# 2-Hydroxyoleic acid

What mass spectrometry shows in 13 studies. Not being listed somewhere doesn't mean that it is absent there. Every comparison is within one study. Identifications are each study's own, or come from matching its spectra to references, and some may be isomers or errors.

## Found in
blood serum (Mus musculus)  3 studies
blood plasma (Mus musculus)  2 studies
cecal contents (Mus musculus)  2 studies
MDCK cells (Canis lupus familiaris)  1 study
head (Drosophila melanogaster)  1 study
cultured cells (Eggerthella lenta)  1 study
cultured cells (Fusobacterium nucleatum)  1 study
blood plasma (Homo sapiens)  1 study
stomach contents (Mus musculus)  1 study
proximal small intestine contents (Mus musculus)  1 study
mid small intestine contents (Mus musculus)  1 study
distal small intestine contents (Mus musculus)  1 study
colon contents (Mus musculus)  1 study
feces (Mus musculus)  1 study
feces (microbial community with Homo sapiens)  1 study
stool culture (microbial community)  1 study

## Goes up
129S6 vs C57BL/6J, in cecal contents of male 129S6 mice fed a high-fat diet vs cecal contents of male C57BL/6J mice fed a high-fat diet: 1.7-fold (n=6)
specific-pathogen-free microbiota vs germ-free, in feces of adult C57BL/6 mice: 1.6-fold (n=6)

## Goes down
amoxicillin vs vehicle, in luminal contents of the cecum of C57BL/6 mice: 3.1-fold (n=6)